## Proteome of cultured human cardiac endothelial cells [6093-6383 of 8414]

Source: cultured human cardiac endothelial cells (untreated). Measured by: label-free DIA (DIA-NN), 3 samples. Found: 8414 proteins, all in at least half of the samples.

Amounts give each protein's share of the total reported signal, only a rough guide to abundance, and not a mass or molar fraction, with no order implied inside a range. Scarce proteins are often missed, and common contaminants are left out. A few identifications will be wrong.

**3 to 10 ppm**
- ABCD4, Lysosomal cobalamin transporter ABCD4
- ABHD6, Monoacylglycerol lipase ABHD6
- ABL1, Tyrosine-protein kinase ABL1
- ACCS, 1-aminocyclopropane-1-carboxylate synthase-like protein 1
- ACP6, Lysophosphatidic acid phosphatase type 6
- ACTN2, Alpha-actinin-2
- ACTR8, Actin-related protein 8
- AGO3, Protein argonaute-3
- AGPAT4, 1-acyl-sn-glycerol-3-phosphate acyltransferase delta
- AHDC1, Transcription factor Gibbin
- AIFM2, Ferroptosis suppressor protein 1
- ALG13, UDP-N-acetylglucosamine transferase subunit ALG13
- ALKBH1, Nucleic acid dioxygenase ALKBH1
- ANK3, Ankyrin-3
- ANKRD11, Ankyrin repeat domain-containing protein 11
- ANKRD28, Serine/threonine-protein phosphatase 6 regulatory ankyrin repeat subunit A
- ANTXR2, Anthrax toxin receptor 2
- AP5B1, AP-5 complex subunit beta-1
- APBB1, Amyloid beta precursor protein binding family B member 1
- ARL6, ADP-ribosylation factor-like protein 6
- ARLN, Sarcoplasmic/endoplasmic reticulum calcium ATPase regulator ARLN
- ARMCX6, Protein ARMCX6
- ARSL, Arylsulfatase L
- ASAP3, Arf-GAP with SH3 domain, ANK repeat and PH domain-containing protein 3
- ASB6, Ankyrin repeat and SOCS box protein 6
- ATF7, Cyclic AMP-dependent transcription factor ATF-7
- ATP13A2, Polyamine-transporting ATPase 13A2
- AXL, Tyrosine-protein kinase receptor UFO
- B9D2, B9 domain-containing protein 2
- BCL2L12, Bcl-2-like protein 12
- BCL7A, B-cell CLL/lymphoma 7 protein family member A
- BCL7B, B-cell CLL/lymphoma 7 protein family member B
- BMP2, Bone morphogenetic protein 2
- BRD1, Bromodomain-containing protein 1
- BRD2, Bromodomain-containing protein 2
- C11orf96, Uncharacterized protein C11orf96
- C1GALT1C1, C1GALT1-specific chaperone 1
- C1QTNF3, Complement C1q tumor necrosis factor-related protein 3
- C1R, Complement C1r subcomponent
- C2orf49, Ashwin
- CA13, Carbonic anhydrase 13
- CA5B, Carbonic anhydrase 5B, mitochondrial
- CACTIN, Splicing factor Cactin
- CACUL1, CDK2-associated and cullin domain-containing protein 1
- CASP2, Caspase-2
- CASP9, Caspase-9
- CCDC167, Coiled-coil domain-containing protein 167
- CCDC85B, Coiled-coil domain-containing protein 85B
- CCND2, G1/S-specific cyclin-D2
- CCNT1, Cyclin-T1
- CDKN1B, Cyclin-dependent kinase inhibitor 1B
- CDYL2, Chromodomain Y-like protein 2
- CEMIP, Cell migration-inducing and hyaluronan-binding protein
- CENPC, Centromere protein C
- CENPT, Centromere protein T
- CEP131, Centrosomal protein of 131 kDa
- CEP43, Centrosomal protein 43
- CEP44, Centrosomal protein of 44 kDa
- CEP68, Centrosomal protein of 68 kDa
- CEP97, Centrosomal protein of 97 kDa
- CERS6, Ceramide synthase 6
- CETN3, Centrin-3
- CFAP298, Cilia- and flagella-associated protein 298
- CHD7, Chromodomain-helicase-DNA-binding protein 7
- CHEK2, Serine/threonine-protein kinase Chk2
- CLK3, Dual specificity protein kinase CLK3
- CNOT4, CCR4-NOT transcription complex subunit 4
- CPNE5, Copine-5
- CREBBP, CREB-binding protein
- CRTC2, CREB-regulated transcription coactivator 2
- CSRP2, Cysteine and glycine-rich protein 2
- CTDSPL2, CTD small phosphatase-like protein 2
- CUL7, Cullin-7
- CXXC1, CXXC-type zinc finger protein 1
- CYB5D2, Neuferricin
- CYP2S1, Cytochrome P450 2S1
- CYP2U1, Cytochrome P450 2U1
- DHRS13, Dehydrogenase/reductase SDR family member 13
- DHTKD1, 2-oxoadipate dehydrogenase complex component E1
- DMTN, Dematin
- DOK3, Docking protein 3
- DPY19L4, Probable C-mannosyltransferase DPY19L4
- ECSIT, Evolutionarily conserved signaling intermediate in Toll pathway, mitochondrial
- EDIL3, EGF-like repeat and discoidin I-like domain-containing protein 3
- EED, Polycomb protein EED
- EHBP1L1, EH domain-binding protein 1-like protein 1
- EIF4ENIF1, Eukaryotic translation initiation factor 4E transporter
- ELP6, Elongator complex protein 6
- ERCC1, DNA excision repair protein ERCC-1
- ESF1, ESF1 homolog
- EVA1A, Protein eva-1 homolog A
- EXT1, Exostosin-1
- EXTL3, Exostosin-like 3
- FADS3, Fatty acid desaturase 3
- FAM120C, Constitutive coactivator of PPAR-gamma-like protein 2
- FAM174A, Membrane protein FAM174A
- FBXO42, F-box only protein 42
- FEZ2, Fasciculation and elongation protein zeta-2
- FSAF1, 40S small subunit processome assembly factor 1
- FURIN, Furin
- GARRE1, Granule associated Rac and RHOG effector protein 1
- GAS2L1, GAS2-like protein 1
- GDPD1, Lysophospholipase D GDPD1
- GFOD1, Glucose-fructose oxidoreductase domain-containing protein 1
- GGACT, Gamma-glutamylaminecyclotransferase
- GLE1, mRNA export factor GLE1
- GLUL, Glutamine synthetase
- GPR89A/GPR89B, Golgi pH regulator A
- GPRIN1, G protein-regulated inducer of neurite outgrowth 1
- GSTM4, Glutathione S-transferase Mu 4
- GTF2H5, General transcription factor IIH subunit 5
- HAUS6, HAUS augmin-like complex subunit 6
- HDHD3, Haloacid dehalogenase-like hydrolase domain-containing protein 3
- HEATR5A, HEAT repeat-containing protein 5A
- HELZ, Probable helicase with zinc finger domain
- HELZ2, 3'-5' exoribonuclease HELZ2
- HINT3, Adenosine 5'-monophosphoramidase HINT3
- HMGN5, High mobility group nucleosome-binding domain-containing protein 5
- ID3, DNA-binding protein inhibitor ID-3
- IFT56, Intraflagellar transport protein 56
- IP6K1, Inositol hexakisphosphate kinase 1
- IQCJ-SCHIP1/SCHIP1, IQCJ-SCHIP1 readthrough transcript protein
- IRF2BPL, Probable E3 ubiquitin-protein ligase IRF2BPL
- ISCA1, Iron-sulfur cluster assembly 1 homolog, mitochondrial
- JUND, Transcription factor JunD
- KATNA1, Katanin p60 ATPase-containing subunit A1
- KCTD9, BTB/POZ domain-containing protein KCTD9
- KLHL11, Kelch-like protein 11
- KLHL22, Kelch-like protein 22
- LDB2, LIM domain-binding protein 2
- LMO7, LIM domain only protein 7
- LRRC41, Leucine-rich repeat-containing protein 41
- MAD2L1BP, MAD2L1-binding protein
- MAP4K3, Mitogen-activated protein kinase kinase kinase kinase 3
- MARF1, Meiosis regulator and mRNA stability factor 1
- MECOM, Histone-lysine N-methyltransferase MECOM
- MED21, Mediator of RNA polymerase II transcription subunit 21
- MED6, Mediator of RNA polymerase II transcription subunit 6
- MERTK, Tyrosine-protein kinase Mer
- MFSD12, Major facilitator superfamily domain-containing protein 12
- MIEF1, Mitochondrial dynamics protein MIEF1
- MINDY1, Ubiquitin carboxyl-terminal hydrolase MINDY-1
- MLYCD, Malonyl-CoA decarboxylase, mitochondrial
- MMAA, Methylmalonic aciduria type A protein, mitochondrial
- MOB3A, MOB kinase activator 3A
- MPHOSPH8, M-phase phosphoprotein 8
- MTCL2, Microtubule cross-linking factor 2
- MTHFS, 5-formyltetrahydrofolate cyclo-ligase
- MTRES1, Mitochondrial transcription rescue factor 1
- MTRR, Methionine synthase reductase
- N4BP1, NEDD4-binding protein 1
- NADK, NAD kinase
- NANP, N-acylneuraminate-9-phosphatase
- NDOR1, NADPH-dependent diflavin oxidoreductase 1
- NDUFAF1, Complex I intermediate-associated protein 30, mitochondrial
- NEPRO, Nucleolus and neural progenitor protein
- NFYA, Nuclear transcription factor Y subunit alpha
- NHEJ1, Non-homologous end-joining factor 1
- NKTR, NK-tumor recognition protein
- NME4, Nucleoside diphosphate kinase, mitochondrial
- NOL8, Nucleolar protein 8
- NOM1, Nucleolar MIF4G domain-containing protein 1
- NPRL3, GATOR1 complex protein NPRL3
- NSMCE4A, Non-structural maintenance of chromosomes element 4 homolog A
- ORC5, Origin recognition complex subunit 5
- ORMDL3, ORM1-like protein 3
- PAK1, Serine/threonine-protein kinase PAK 1
- PARG, Poly(ADP-ribose) glycohydrolase
- PARP10, Protein mono-ADP-ribosyltransferase PARP10
- PBK, Lymphokine-activated killer T-cell-originated protein kinase
- PCDHGC3, Protocadherin gamma-C3
- PCIF1, mRNA (2'-O-methyladenosine-N(6)-)-methyltransferase
- PDF, Peptide deformylase, mitochondrial
- PDGFD, Platelet-derived growth factor D
- PDK2, [Pyruvate dehydrogenase (acetyl-transferring)] kinase isozyme 2, mitochondrial
- PDZD8, PDZ domain-containing protein 8
- PHF10, PHD finger protein 10
- PHF3, PHD finger protein 3
- PHKA2, Phosphorylase b kinase regulatory subunit alpha, liver isoform
- PIGO, GPI ethanolamine phosphate transferase 3, catalytic subunit
- PIGU, GPI-anchor transamidase component PIGU
- PIK3CB, Phosphatidylinositol 4,5-bisphosphate 3-kinase catalytic subunit beta isoform
- PKD2, Polycystin-2
- POLG, DNA polymerase subunit gamma-1
- POLR1H, DNA-directed RNA polymerase I subunit RPA12
- POLR3B, DNA-directed RNA polymerase III subunit RPC2
- POLR3D, DNA-directed RNA polymerase III subunit RPC4
- POM121, Nuclear envelope pore membrane protein POM 121
- POP5, Ribonuclease P/MRP protein subunit POP5
- PPM1D, Protein phosphatase 1D
- PPP1R37, Protein phosphatase 1 regulatory subunit 37
- PPP4R3B, Serine/threonine-protein phosphatase 4 regulatory subunit 3B
- PPTC7, Protein phosphatase PTC7 homolog
- PRDM2, PR domain zinc finger protein 2
- PRKG1, cGMP-dependent protein kinase 1
- PRMT9, Protein arginine N-methyltransferase 9
- PROSER2, Proline and serine-rich protein 2
- PRUNE1, Exopolyphosphatase PRUNE1
- PUS10, tRNA pseudouridine synthase Pus10
- RAD1, Cell cycle checkpoint protein RAD1
- RANGRF, Ran guanine nucleotide release factor
- RASSF8, Ras association domain-containing protein 8
- RB1CC1, RB1-inducible coiled-coil protein 1
- RBM45, RNA-binding protein 45
- RBMX2, RNA-binding motif protein, X-linked 2
- RBSN, Rabenosyn-5
- RGP1, RAB6A-GEF complex partner protein 2
- RGS12, Regulator of G-protein signaling 12
- RIC1, Guanine nucleotide exchange factor subunit RIC1
- RLIG1, RNA ligase 1
- RNF113A, E3 ubiquitin-protein ligase RNF113A
- RNF13, E3 ubiquitin-protein ligase RNF13
- ROBO1, Roundabout homolog 1
- RPS6KA5, Ribosomal protein S6 kinase alpha-5
- RPS6KB2, Ribosomal protein S6 kinase beta-2
- RUFY2, RUN and FYVE domain-containing protein 2
- SAMD4A, Protein Smaug homolog 1
- SAP130, Histone deacetylase complex subunit SAP130
- SENP1, Sentrin-specific protease 1
- SETDB1, Histone-lysine N-methyltransferase SETDB1
- SFRP1, Secreted frizzled-related protein 1
- SFXN4, Sideroflexin-4
- SGF29, SAGA-associated factor 29
- SIN3B, Paired amphipathic helix protein Sin3b
- SLC1A1, Excitatory amino acid transporter 3
- SLC29A3, Equilibrative nucleoside transporter 3
- SLC6A6, Sodium- and chloride-dependent taurine transporter
- SLC9A6, Sodium/hydrogen exchanger 6
- SLMAP, Sarcolemmal membrane-associated protein
- SMC6, Structural maintenance of chromosomes protein 6
- SMPDL3A, Cyclic GMP-AMP phosphodiesterase SMPDL3A
- SNED1, Sushi, nidogen and EGF-like domain-containing protein 1
- SNIP1, Smad nuclear-interacting protein 1
- SNX14, Sorting nexin-14
- SORT1, Sortilin
- SOX7, Transcription factor SOX-7
- SP140L, Nuclear body protein SP140-like protein
- SRD5A3, Polyprenal reductase
- SSBP3, Single-stranded DNA-binding protein 3
- ST6GAL1, Beta-galactoside alpha-2,6-sialyltransferase 1
- STARD10, START domain-containing protein 10
- STARD5, StAR-related lipid transfer protein 5
- STX11, Syntaxin-11
- STXBP4, Syntaxin-binding protein 4
- SUCO, SUN domain-containing ossification factor
- SUMO3, Small ubiquitin-related modifier 3
- SZRD1, SUZ RNA-binding domain-containing
- TBC1D22B, TBC1 domain family member 22B
- TDRD3, Tudor domain-containing protein 3
- TFPT, TCF3 fusion partner
- THADA, tRNA (32-2'-O)-methyltransferase regulator THADA
- TMEM168, Transmembrane protein 168
- TMEM177, Transmembrane protein 177
- TMEM237, Transmembrane protein 237
- TMEM41A, Transmembrane protein 41A
- TMTC4, Protein O-mannosyl-transferase TMTC4
- TMUB2, Transmembrane and ubiquitin-like domain-containing protein 2
- TPPP, Tubulin polymerization-promoting protein
- TRAF7, E3 ubiquitin-protein ligase TRAF7
- TREX1, Three-prime repair exonuclease 1
- TRIM13, E3 ubiquitin-protein ligase TRIM13
- TRIM27, Zinc finger protein RFP
- TRIM46, Tripartite motif-containing protein 46
- TRPV4, Transient receptor potential cation channel subfamily V member 4
- TSPYL5, Testis-specific Y-encoded-like protein 5
- TSR3, 18S rRNA aminocarboxypropyltransferase
- TTC3, E3 ubiquitin-protein ligase TTC3
- TUBA8, Tubulin alpha-8 chain
- TUT7, Terminal uridylyltransferase 7
- UBE3B, Ubiquitin-protein ligase E3B
- USP16, Ubiquitin carboxyl-terminal hydrolase 16
- USP3, Ubiquitin carboxyl-terminal hydrolase 3
- USP34, Ubiquitin carboxyl-terminal hydrolase 34
- UTP11, Probable U3 small nucleolar RNA-associated protein 11
- VANGL1, Vang-like protein 1
- VARS2, Valine--tRNA ligase, mitochondrial
- WASHC2C, WASH complex subunit 2C
- WDR47, WD repeat-containing protein 47
- WRAP53, Telomerase Cajal body protein 1
- WWP2, NEDD4-like E3 ubiquitin-protein ligase WWP2
- ZBTB7A, Zinc finger and BTB domain-containing protein 7A
- ZC3H12C, Probable ribonuclease ZC3H12C
- ZDHHC24, Probable palmitoyltransferase ZDHHC24
- ZFAND2B, AN1-type zinc finger protein 2B
- ZFC3H1, Zinc finger C3H1 domain-containing protein
- ZFYVE26, Zinc finger FYVE domain-containing protein 26
- ZKSCAN1, Zinc finger protein with KRAB and SCAN domains 1
- ZMAT3, Zinc finger matrin-type protein 3
- ZMYND11, Zinc finger MYND domain-containing protein 11
- ZNF512B, Zinc finger protein 512B
- ZNF618, Zinc finger protein 618